== Sus scrofa GTP-binding protein 1 (GTPBP1) ==

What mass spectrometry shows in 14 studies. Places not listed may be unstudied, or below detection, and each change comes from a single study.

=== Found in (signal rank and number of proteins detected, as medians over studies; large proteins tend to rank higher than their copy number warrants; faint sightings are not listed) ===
- proximal colon: rank 1200 of 3500 (1 study)
- pituitary gland: rank 1700 of 6400 (1 study)
- jejunum: rank 1200 of 3500 (1 study)
- granulosa cells: rank 1700 of 3700 (2 studies, 1100 to 2400)
- pancreas: rank 2400 of 6500 (2 studies, 1900 to 2800)
- pancreatic ductal organoids: rank 2700 of 8300 (1 study)
- heart: rank 1500 of 2400 (1 study)
- right atrium: rank 2400 of 5200 (1 study)
- left atrium: rank 2500 of 5200 (1 study)
- right ventricle: rank 2600 of 5000 (1 study)
- cecum: rank 2200 of 3500 (1 study)
- left ventricle: rank 2700 of 5000 (1 study)
- lung: rank 3100 of 6100 (1 study)
- anterior pituitary cells: rank 3400 of 6400 (1 study)
- lung: rank 3000 of 4600 (1 study)
- liver: rank 3500 of 5600 (1 study)
- longissimus dorsi muscle: rank 3500 of 5100 (1 study)